Effect of MEK inhibition on antigen-stimulated mouse P14 CD8 T cells (rows 1–143 of 287)

Lymph node cells from P14 TCR-transgenic mice were stimulated for 24 hours with their cognate viral peptide GP33-41, either with or without 2 µM PD184352. CD8 T cells were then sorted from both cultures. PD184352 selectively inhibits MEK1/2, the kinases that phosphorylate and activate ERK1 and ERK2 downstream of the T cell antigen receptor. The comparison therefore shows which activation-induced proteins depend on ERK signalling.

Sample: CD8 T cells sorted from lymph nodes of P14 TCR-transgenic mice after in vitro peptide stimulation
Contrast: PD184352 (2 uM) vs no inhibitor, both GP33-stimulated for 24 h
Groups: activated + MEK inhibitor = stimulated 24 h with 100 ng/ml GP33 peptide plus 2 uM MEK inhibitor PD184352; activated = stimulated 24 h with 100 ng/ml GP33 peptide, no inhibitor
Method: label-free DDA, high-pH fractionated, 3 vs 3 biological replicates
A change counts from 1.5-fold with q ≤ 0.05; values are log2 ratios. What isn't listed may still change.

Of 6462 proteins compared, 124 were higher and 163 lower in “activated + MEK inhibitor” than in “activated”.

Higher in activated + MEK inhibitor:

| Gene name | Accession | Protein | Log2 fold change | Consistent replicates | q |
| --- | --- | --- | --- | --- | --- |
| Papss2 | O88428 | Bifunctional 3'-phosphoadenosine 5'-phosphosulfate synthase 2 | +2.6 | 3/3 | 0.04 |
| Il6st | Q00560 | Interleukin-6 receptor subunit beta | +2.5 | 3/3 | 0.006 |
| Itm2a | Q61500 | Integral membrane protein 2A | +2.5 | 3/3 | 0.002 |
| Ca2 | P00920 | Carbonic anhydrase 2 | +2.5 | 3/3 | 0.0006 |
| Vav3 | Q9R0C8 | Guanine nucleotide exchange factor VAV3 | +2.4 | 3/3 | 0.001 |
| Xdh | Q00519 | Xanthine dehydrogenase/oxidase | +2.0 | 3/3 | 0.003 |
| Elk4 | P41158 | ETS domain-containing protein Elk-4 | +1.8 | 2/2 | 0.04 |
| Arid5b | Q8BM75 | AT-rich interactive domain-containing protein 5B | +1.7 | 3/3 | 0.01 |
| Ripor2 | Q80U16 | Rho family-interacting cell polarization regulator 2 | +1.6 | 3/3 | 0.001 |
| Ifi203 | O35368 | Interferon-activable protein 203 | +1.6 | 3/3 | 0.004 |
| Klf16 | P58334 | Krueppel-like factor 16 | +1.6 | 2/2 | 0.02 |
| Tnip3 | A0A1D5RLN9 | TNFAIP3 interacting protein 3 | +1.5 | 3/3 | 0.007 |
| Tgtp1/Tgtp2 | Q62293 | T-cell-specific guanine nucleotide triphosphate-binding protein 1 | +1.5 | 3/3 | 0.001 |
| Calcoco1 | Q8CGU1 | Calcium-binding and coiled-coil domain-containing protein 1 | +1.5 | 3/3 | 0.006 |
| Myo1e | E9Q634 | Unconventional myosin-Ie | +1.4 | 3/3 | 0.02 |
| Filip1l | Q6P6L0 | Filamin A-interacting protein 1-like | +1.4 | 3/3 | 0.01 |
| Calhm6 | Q8C9E8 | Calcium homeostasis modulator protein 6 | +1.3 | 3/3 | 0.02 |
| Ablim1 | Q8K4G5 | Actin-binding LIM protein 1 | +1.3 | 3/3 | 0.003 |
| Slfn8 | B1ARD8 | Schlafen family member 8 | +1.2 | 3/3 | 0.03 |
| Tbc1d2b | Q3U0J8 | TBC1 domain family member 2B | +1.2 | 3/3 | 0.009 |
| Pecam1 | Q08481 | Platelet endothelial cell adhesion molecule | +1.2 | 3/3 | 0.02 |
| Hip1r | Q9JKY5 | Huntingtin-interacting protein 1-related protein | +1.2 | 3/3 | 0.006 |
| Atp8a1 | P70704 | Phospholipid-transporting ATPase IA | +1.2 | 3/3 | 0.01 |
| Pygl | Q9ET01 | Glycogen phosphorylase, liver form | +1.1 | 3/3 | 0.04 |
| Map3k5 | O35099 | Mitogen-activated protein kinase kinase kinase 5 | +1.1 | 3/3 | 0.01 |
| Ncf1 | Q09014 | Neutrophil cytosol factor 1 | +1.1 | 3/3 | 0.02 |
| Tcf7 | Q00417 | Transcription factor 7 | +1.1 | 3/3 | 0.02 |
| Srpk2 | O54781 | SRSF protein kinase 2 | +1.1 | 3/3 | 0.01 |
| Idnk | Q8R0J8 | Probable gluconokinase | +1.1 | 3/3 | 0.01 |
| Mrtfa | Q8K4J6 | Myocardin-related transcription factor A | +1.1 | 3/3 | 0.01 |
| Swap70 | Q6A028 | Switch-associated protein 70 | +1.1 | 3/3 | 0.02 |
| Kansl1 | Q80TG1 | KAT8 regulatory NSL complex subunit 1 | +1.1 | 3/3 | 0.01 |
| Bckdha | P50136 | 2-oxoisovalerate dehydrogenase subunit alpha, mitochondrial | +1.0 | 3/3 | 0.03 |
| Txnip | Q8BG60 | Thioredoxin-interacting protein | +1.0 | 3/3 | 0.02 |
| Itm2b | O89051 | Integral membrane protein 2B | +1.0 | 3/3 | 0.02 |
| Gbp2 | Q9Z0E6 | Guanylate-binding protein 2 | +1.0 | 3/3 | 0.02 |
| Rbks | Q8R1Q9 | Ribokinase | +1.0 | 3/3 | 0.04 |
| Rasgrp1 | Q9Z1S3 | RAS guanyl-releasing protein 1 | +1.0 | 3/3 | 0.02 |
| Resf1 | Q5DTW7 | Retroelement silencing factor 1 | +0.9 | 3/3 | 0.01 |
| Acad11 | Q80XL6 | Acyl-CoA dehydrogenase family member 11 | +0.9 | 3/3 | 0.03 |
| Dpp8 | Q80YA7 | Dipeptidyl peptidase 8 | +0.9 | 3/3 | 0.03 |
| Aff3 | P51827 | AF4/FMR2 family member 3 | +0.9 | 3/3 | 0.04 |
| Nmi | O35309 | N-myc-interactor | +0.9 | 3/3 | 0.009 |
| Isoc2b | Q9DCC7 | Isochorismatase domain-containing protein 2B | +0.9 | 3/3 | 0.04 |
| Hsdl2 | Q2TPA8 | Hydroxysteroid dehydrogenase-like protein 2 | +0.9 | 3/3 | 0.01 |
| Scp2 | P32020 | Sterol carrier protein 2 | +0.9 | 3/3 | 0.03 |
| Mndal | D0QMC3 | Myeloid cell nuclear differentiation antigen-like protein | +0.9 | 3/3 | 0.01 |
| Cyfip1 | Q7TMB8 | Cytoplasmic FMR1-interacting protein 1 | +0.9 | 3/3 | 0.04 |
| Extl2 | Q9ES89 | Exostosin-like 2 | +0.9 | 3/3 | 0.02 |
| Sla | Q60898 | Src-like-adapter | +0.9 | 3/3 | 0.02 |
| Ugdh | O70475 | UDP-glucose 6-dehydrogenase | +0.9 | 3/3 | 0.02 |
| Atg13 | Q91YI1 | Autophagy-related protein 13 | +0.9 | 3/3 | 0.05 |
| Acadsb | Q9DBL1 | Short/branched chain specific acyl-CoA dehydrogenase, mitochondrial | +0.9 | 3/3 | 0.01 |
| Rab32 | Q9CZE3 | Ras-related protein Rab-32 | +0.9 | 3/3 | 0.03 |
| Serpinb1a | Q9D154 | Leukocyte elastase inhibitor A | +0.9 | 3/3 | 0.05 |
| Tcf19 | Q99KJ5 | Transcription factor 19-like protein | +0.9 | 3/3 | 0.04 |
| Samhd1 | Q60710 | Deoxynucleoside triphosphate triphosphohydrolase SAMHD1 | +0.9 | 3/3 | 0.01 |
| Gbp6 | A0A0G2JDV3 | Guanylate-binding protein 6 | +0.9 | 3/3 | 0.01 |
| Prps2 | Q9CS42 | Ribose-phosphate pyrophosphokinase 2 | +0.9 | 3/3 | 0.03 |
| Mllt3 | A2AM29 | Protein AF-9 | +0.8 | 3/3 | 0.05 |
| Csrp1 | P97315 | Cysteine and glycine-rich protein 1 | +0.8 | 3/3 | 0.009 |
| Qser1 | A0A338P6K9 | Glutamine and serine-rich protein 1 | +0.8 | 3/3 | 0.03 |
| Arfgap3 | Q9D8S3 | ADP-ribosylation factor GTPase-activating protein 3 | +0.8 | 3/3 | 0.03 |
| Selenot | P62342 | Thioredoxin reductase-like selenoprotein T | +0.8 | 3/3 | 0.03 |
| Mbd4 | Q9Z2D7 | Methyl-CpG-binding domain protein 4 | +0.8 | 3/3 | 0.04 |
| Stat1 | P42225 | Signal transducer and activator of transcription 1 | +0.8 | 3/3 | 0.01 |
| Itga4 | Q00651 | Integrin alpha-4 | +0.8 | 3/3 | 0.02 |
| Lad1 | P57016 | Ladinin-1 | +0.8 | 3/3 | 0.02 |
| Gbp7 | Q91Z40 | Guanylate-binding protein 7 | +0.8 | 3/3 | 0.01 |
| Ifih1 | Q8R5F7 | Interferon-induced helicase C domain-containing protein 1 | +0.8 | 3/3 | 0.05 |
| Irak4 | Q8R4K2 | Interleukin-1 receptor-associated kinase 4 | +0.8 | 3/3 | 0.03 |

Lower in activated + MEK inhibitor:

| Gene name | Accession | Description | Log2 fold change | Consistent replicates | q |
| --- | --- | --- | --- | --- | --- |
| Gzmb | P04187 | Granzyme B(G,H) | -3.6 | 3/3 | 0.0008 |
| Hivep3 | A2A884 | Transcription factor HIVEP3 | -3.0 | 3/3 | 0.0006 |
| Tnfrsf4 | P47741 | Tumor necrosis factor receptor superfamily member 4 | -2.9 | 2/2 | 0.002 |
| Ifng | P01580 | Interferon gamma | -2.8 | 3/3 | 0.001 |
| Eomes | O54839 | Eomesodermin homolog | -2.7 | 3/3 | 0.01 |
| Crabp2 | P22935 | Cellular retinoic acid-binding protein 2 | -2.7 | 3/3 | 0.0006 |
| Tubb6 | Q922F4 | Tubulin beta-6 chain | -2.7 | 3/3 | 0.001 |
| Plscr1 | Q9JJ00 | Phospholipid scramblase 1 | -2.5 | 3/3 | 0.002 |
| Il2ra | P01590 | Interleukin-2 receptor subunit alpha | -2.4 | 3/3 | 0.007 |
| Alcam | Q61490 | CD166 antigen | -2.3 | 3/3 | 0.0006 |
| Tnfsf11 | O35235 | Tumor necrosis factor ligand superfamily member 11 | -2.1 | 2/2 | 0.01 |
| P3h1 | Q3V1T4 | Prolyl 3-hydroxylase 1 | -2.1 | 2/2 | 0.03 |
| Rbpj | P31266 | Recombining binding protein suppressor of hairless | -1.9 | 3/3 | 0.005 |
| Rgs1 | Q9JL25 | Regulator of G-protein signaling 1 | -1.8 | 3/3 | 0.03 |
| Traf1 | P39428 | TNF receptor-associated factor 1 | -1.8 | 3/3 | 0.04 |
| Ifrd1 | P19182 | Interferon-related developmental regulator 1 | -1.8 | 3/3 | 0.002 |
| Tagap | B2RWW0 | T-cell activation Rho GTPase-activating protein | -1.8 | 3/3 | 0.001 |
| Slc2a3 | P32037 | Solute carrier family 2, facilitated glucose transporter member 3 | -1.8 | 3/3 | 0.009 |
| Cd6 | Q61003 | T-cell differentiation antigen CD6 | -1.7 | 3/3 | 0.009 |
| Plek | Q9JHK5 | Pleckstrin | -1.7 | 3/3 | 0.002 |
| Psmb5 | O55234 | Proteasome subunit beta type-5 | -1.7 | 3/3 | 0.05 |
| Serpinb9 | O08797 | Leukocyte elastase inhibitor | -1.6 | 3/3 | 0.003 |
| Simc1 | E9Q6E9 | SUMO-interacting motif-containing protein 1 | -1.6 | 2/2 | 0.04 |
| Galnt3 | P70419 | Polypeptide N-acetylgalactosaminyltransferase 3 | -1.6 | 2/2 | 0.02 |
| Cpd | O89001 | Carboxypeptidase D | -1.6 | 2/2 | 0.01 |
| Irf8 | P23611 | Interferon regulatory factor 8 | -1.5 | 3/3 | 0.001 |
| Il12rb1 | Q60837 | Interleukin-12 receptor subunit beta-1 | -1.5 | 3/3 | 0.006 |
| Slc4a7 | Q8BTY2 | Sodium bicarbonate cotransporter 3 | -1.5 | 3/3 | 0.002 |
| Asph | Q8BSY0 | Aspartyl/asparaginyl beta-hydroxylase | -1.5 | 3/3 | 0.03 |
| Bcl2l1 | Q64373 | Bcl-2-like protein 1 | -1.5 | 3/3 | 0.008 |
| Ifrd2 | Q9D8U0 | Interferon-related developmental regulator 2 | -1.5 | 2/2 | 0.03 |
| Tnfrsf9 | P20334 | Tumor necrosis factor receptor superfamily member 9 | -1.5 | 3/3 | 0.04 |
| Sema7a | Q9QUR8 | Semaphorin-7A | -1.5 | 3/3 | 0.03 |
| Cd5 | P13379 | T-cell surface glycoprotein CD5 | -1.5 | 3/3 | 0.008 |
| Tnfrsf18 | O35714 | Tumor necrosis factor receptor superfamily member 18 | -1.4 | 3/3 | 0.01 |
| Wdr20 | Q9D5R2 | WD repeat-containing protein 20 | -1.4 | 3/3 | 0.01 |
| Itga5 | P11688 | Integrin alpha-5 | -1.4 | 2/2 | 0.01 |
| Bcat1 | P24288 | Branched-chain-amino-acid aminotransferase, cytosolic | -1.4 | 3/3 | 0.003 |
| Gpr132 | Q9Z282 | Probable G-protein coupled receptor 132 | -1.4 | 3/3 | 0.02 |
| Atxn1 | P54254 | Ataxin-1 | -1.4 | 3/3 | 0.006 |
| Asns | Q61024 | Asparagine synthetase [glutamine-hydrolyzing] | -1.4 | 3/3 | 0.05 |
| Slamf7 | Q8BHK6 | SLAM family member 7 | -1.3 | 3/3 | 0.01 |
| Ncs1 | Q8BNY6 | Neuronal calcium sensor 1 | -1.3 | 3/3 | 0.04 |
| Il4r | P16382 | Interleukin-4 receptor subunit alpha | -1.3 | 3/3 | 0.008 |
| Slc39a14 | Q75N73 | Metal cation symporter ZIP14 | -1.3 | 2/2 | 0.01 |
| Sinhcaf | Q8C8M1 | SIN3-HDAC complex-associated factor | -1.3 | 3/3 | 0.03 |
| Nfkb1 | P25799 | Nuclear factor NF-kappa-B p105 subunit | -1.3 | 3/3 | 0.001 |
| Dnph1 | Q80VJ3 | 5-hydroxymethyl-dUMP N-hydrolase | -1.3 | 3/3 | 0.03 |
| Nckap5l | Q6GQX2 | Nck-associated protein 5-like | -1.3 | 3/3 | 0.04 |
| Slc7a5 | Q9Z127 | Large neutral amino acids transporter small subunit 1 | -1.3 | 3/3 | 0.03 |
| Snx9 | Q91VH2 | Sorting nexin-9 | -1.2 | 3/3 | 0.02 |
| Plod2 | Q9R0B9 | Procollagen-lysine,2-oxoglutarate 5-dioxygenase 2 | -1.2 | 2/2 | 0.03 |
| Cd69 | P37217 | Early activation antigen CD69 | -1.2 | 3/3 | 0.02 |
| Ttc27 | Q8CD92 | Tetratricopeptide repeat protein 27 | -1.2 | 3/3 | 0.03 |
| Abtb2 | Q7TQI7 | Ankyrin repeat and BTB/POZ domain-containing protein 2 | -1.2 | 3/3 | 0.04 |
| Dennd3 | A2RT67 | DENN domain-containing protein 3 | -1.2 | 3/3 | 0.02 |
| Ucp2 | P70406 | Dicarboxylate carrier UCP2 | -1.2 | 3/3 | 0.05 |
| Slc2a1 | P17809 | Solute carrier family 2, facilitated glucose transporter member 1 | -1.2 | 3/3 | 0.006 |
| Hpdl | Q8K248 | 4-hydroxyphenylpyruvate dioxygenase-like protein | -1.2 | 3/3 | 0.01 |
| Malt1 | Q2TBA3 | Mucosa-associated lymphoid tissue lymphoma translocation protein 1 homolog | -1.2 | 3/3 | 0.009 |
| Nfxl1 | E9Q8I7 | Nuclear transcription factor, X-box binding-like 1 | -1.2 | 3/3 | 0.04 |
| Ctu1 | Q99J10 | Cytoplasmic tRNA 2-thiolation protein 1 | -1.1 | 3/3 | 0.04 |
| Pdf | S4R2K0 | Peptide deformylase, mitochondrial | -1.1 | 3/3 | 0.04 |
| H1-4 | P43274 | Histone H1.4 | -1.1 | 3/3 | 0.03 |
| Dnaaf5 | B9EJR8 | Dynein axonemal assembly factor 5 | -1.1 | 3/3 | 0.03 |
| Ivns1abp | Q920Q8 | Influenza virus NS1A-binding protein homolog | -1.1 | 3/3 | 0.04 |
| Exosc4 | Q921I9 | Exosome complex component RRP41 | -1.1 | 3/3 | 0.05 |
| Mob4 | Q6PEB6 | MOB-like protein phocein | -1.1 | 3/3 | 0.04 |
| Clk3 | O35492 | Dual specificity protein kinase CLK3 | -1.1 | 3/3 | 0.02 |
| Nfat5 | Q9WV30 | Nuclear factor of activated T-cells 5 | -1.0 | 3/3 | 0.02 |
| Cept1 | Q8BGS7 | Choline/ethanolaminephosphotransferase 1 | -1.0 | 3/3 | 0.04 |
| Slamf1 | Q9QUM4 | Signaling lymphocytic activation molecule | -1.0 | 3/3 | 0.007 |

With the inhibitor present, effector and differentiation proteins are lower: granzyme B, interferon gamma, the transcription factor eomesodermin, IL-2 receptor alpha (CD25) and OX40 (Tnfrsf4). Proteins more typical of resting T cells, such as TCF7, Itm2a and the IL-6 receptor subunit gp130 (Il6st), are higher. As with any kinase inhibitor, some changes could reflect effects beyond MEK.